Title: APCS, Serum amyloid P-component in Sus scrofa [O19063]

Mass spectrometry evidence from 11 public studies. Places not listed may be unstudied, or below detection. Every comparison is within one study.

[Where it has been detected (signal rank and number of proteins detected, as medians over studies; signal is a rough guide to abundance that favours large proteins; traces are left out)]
- blood plasma | no. 79 of 1000 (1 study)
- blood serum | no. 140 of 320 (1 study)
- small intestine submucosa | no. 340 of 1300 (1 study)
- artery | no. 590 of 2100 (1 study)
- granulosa cells | no. 1200 of 3100 (1 study)
- breast | no. 1400 of 2200 (1 study)
- lung | no. 3300 of 6100 (1 study)
- lung | no. 3000 of 4600 (1 study)

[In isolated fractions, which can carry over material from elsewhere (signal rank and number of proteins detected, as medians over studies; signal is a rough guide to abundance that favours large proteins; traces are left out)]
- blood plasma, depleted of abundant proteins | no. 77 of 1100 (1 study)
- blood serum, depleted of abundant proteins | no. 120 of 390 (1 study)
- artery, decellularized extracellular matrix | no. 720 of 2400 (1 study)

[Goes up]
- 3 days after 2.1 Gy total body irradiation vs before irradiation [albumin-depleted blood plasma of male Göttingen minipigs]: 1.6-fold (n=16)
- meningitis caused by Streptococcus suis vs healthy [blood serum of weaned male Large White piglets]: 1.6-fold (n=10)

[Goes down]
- abdominal sepsis with early APRV vs sham laparotomy [blood plasma of female Yorkshire pigs depleted of abundant proteins, 36 h into the experiment]: 2.3-fold (n=4)